**Human THP-1 lysate proteins captured by double-stranded poly(A:U) versus single-stranded poly(U) RNA**

Poly(U) agarose beads were either annealed with poly(A) to form double-stranded poly(A:U) RNA or left single-stranded, then incubated with lysate from the human monocytic leukemia line THP-1. Bound proteins were identified by label-free mass spectrometry. Long double-stranded RNA is a hallmark of many viral infections and is recognised by cytosolic innate immune sensors.

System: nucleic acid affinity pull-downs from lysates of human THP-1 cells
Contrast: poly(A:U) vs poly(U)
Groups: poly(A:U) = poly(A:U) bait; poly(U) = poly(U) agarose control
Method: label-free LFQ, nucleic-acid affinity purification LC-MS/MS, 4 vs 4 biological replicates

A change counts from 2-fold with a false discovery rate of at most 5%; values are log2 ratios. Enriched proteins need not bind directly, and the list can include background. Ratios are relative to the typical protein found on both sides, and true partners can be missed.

Of 371 proteins compared, 48 were enriched.

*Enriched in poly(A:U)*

| Symbol | Accession | Protein | Log2 fold change | Same direction in | q |
| --- | --- | --- | --- | --- | --- |
| KHDRBS1 | Q07666 | KH domain-containing, RNA-binding, signal transduction-associated protein 1 | +9.8 | 4/4 | 2e-10 |
| CSDE1 | O75534 | Cold shock domain-containing protein E1 | +9.5 | 4/4 | 2e-08 |
| RIGI | O95786 | Antiviral innate immune response receptor RIG-I | +8.3 | 4/4 | 5e-06 |
| PABPC1 | P11940 | Polyadenylate-binding protein 1 | +7.4 | 4/4 | 2e-08 |
| PABPC4 | Q13310 | Polyadenylate-binding protein 4 | +6.7 | 4/4 | 2e-10 |
| PABPN1 | Q86U42 | Polyadenylate-binding protein 2 | +6.4 | 4/4 | 2e-08 |
| EIF2AK2 | P19525 | Interferon-induced, double-stranded RNA-activated protein kinase | +6.1 | 4/4 | 0.0001 |
| ZNF346 | Q9UL40 | Zinc finger protein 346 | +5.9 | 4/4 | 2e-07 |
| SYNCRIP | O60506 | Heterogeneous nuclear ribonucleoprotein Q | +5.7 | 4/4 | 2e-07 |
| ZNF385A | Q96PM9 | Zinc finger protein 385A | +5.3 | 4/4 | 8e-05 |
| ILF3 | Q12906 | Interleukin enhancer-binding factor 3 | +5.0 | 4/4 | 9e-09 |
| DHX9 | Q08211 | ATP-dependent RNA helicase A | +4.9 | 4/4 | 5e-05 |
| ZNFX1 | Q9P2E3 | NFX1-type zinc finger-containing protein 1 | +4.2 | 4/4 | 2e-06 |
| STAU1 | O95793 | Double-stranded RNA-binding protein Staufen homolog 1 | +3.6 | 4/4 | 5e-06 |
| ILF2 | Q12905 | Interleukin enhancer-binding factor 2 | +3.6 | 4/4 | 4e-08 |
| LARP1 | Q6PKG0 | La-related protein 1 | +2.1 | 4/4 | 0.0008 |
| ATXN2L | Q8WWM7 | Ataxin-2-like protein | +2.0 | 4/4 | 0.001 |
| ATAD3A | Q9NVI7 | ATPase family AAA domain-containing protein 3A | +1.8 | 4/4 | 4e-05 |
| RBM27 | Q9P2N5 | RNA-binding protein 27 | +1.8 | 4/4 | 0.002 |
| DECR1 | Q16698 | 2,4-dienoyl-CoA reductase [(3E)-enoyl-CoA-producing], mitochondrial | +1.8 | 4/4 | 0.0006 |
| FAM98A | Q8NCA5 | Protein FAM98A | +1.7 | 4/4 | 0.003 |
| RBMX/RBMXL1 | P38159 | RNA-binding motif protein, X chromosome | +1.4 | 4/4 | 4e-05 |
| ATAD3B | Q5T9A4 | ATPase family AAA domain-containing protein 3B | +1.2 | 3/3 | 0.009 |
| SFPQ | P23246 | Splicing factor, proline- and glutamine-rich | +1.2 | 4/4 | 0.0003 |
| FIP1L1 | Q6UN15 | Pre-mRNA 3'-end-processing factor FIP1 | +1.2 | 3/3 | 0.01 |
| U2SURP | O15042 | U2 snRNP-associated SURP motif-containing protein | +1.1 | 4/4 | 0.04 |
| PATL1 | Q86TB9 | Protein PAT1 homolog 1 | +1.1 | 4/4 | 0.006 |
| RTRAF | Q9Y224 | RNA transcription, translation and transport factor protein | +1.1 | 4/4 | 0.006 |
| RTCB | Q9Y3I0 | RNA-splicing ligase RtcB homolog | +1.1 | 4/4 | 0.002 |
| PRKRA | O75569 | Interferon-inducible double-stranded RNA-dependent protein kinase activator A | +1.0 | 4/4 | 0.005 |
| NONO | Q15233 | Non-POU domain-containing octamer-binding protein | +1.0 | 4/4 | 0.004 |
| DDX1 | Q92499 | ATP-dependent RNA helicase DDX1 | +1.0 | 4/4 | 0.001 |

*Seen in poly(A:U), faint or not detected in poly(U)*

| Symbol | Accession | Name | Replicates detected |
| --- | --- | --- | --- |
| PARP12 | Q9H0J9 | Protein mono-ADP-ribosyltransferase PARP12 | 4/4 |
| MKRN2 | Q9H000 | E3 ubiquitin-protein ligase makorin-2 | 4/4 |
| ERI3 | O43414 | ERI1 exoribonuclease 3 | 4/4 |
| IFIT1 | P09914 | Antiviral innate immune response effector IFIT1 | 4/4 |
| ZC3H11A | O75152 | Zinc finger CCCH domain-containing protein 11A | 4/4 |
| NCOA5 | Q9HCD5 | Nuclear receptor coactivator 5 | 4/4 |
| PAIP1 | Q9H074 | Polyadenylate-binding protein-interacting protein 1 | 4/4 |
| IFIT2 | P09913 | Interferon-induced protein with tetratricopeptide repeats 2 | 4/4 |
| DHX58 | Q96C10 | ATP-dependent RNA helicase DHX58 | 4/4 |
| HNRNPR | O43390 | Heterogeneous nuclear ribonucleoprotein R | 4/4 |
| STRAP | Q9Y3F4 | Serine-threonine kinase receptor-associated protein | 4/4 |
| PAIP2 | Q9BPZ3 | Polyadenylate-binding protein-interacting protein 2 | 4/4 |
| LARP4B | Q92615 | La-related protein 4B | 4/4 |
| DDX21 | Q9NR30 | Nucleolar RNA helicase 2 | 4/4 |
| LSM12 | Q3MHD2 | Protein LSM12 | 4/4 |
| DLAT | P10515 | Dihydrolipoyllysine-residue acetyltransferase component of pyruvate dehydrogenase complex, mitochondrial | 4/4 |

Known double-stranded RNA binders are prominent, including the sensor RIG-I, the kinase PKR (EIF2AK2), the RIG-I-like helicase DHX58 (LGP2), the ILF3–ILF2 complex, Staufen (STAU1) and DHX9, with the interferon-induced IFIT1 and IFIT2 detected on the double-stranded bait but not on the single-stranded control. Cytoplasmic poly(A)-binding proteins PABPC1 and PABPC4 and their partners PAIP1 and PAIP2 most likely reflect the exposed poly(A) strand rather than the double-stranded form itself.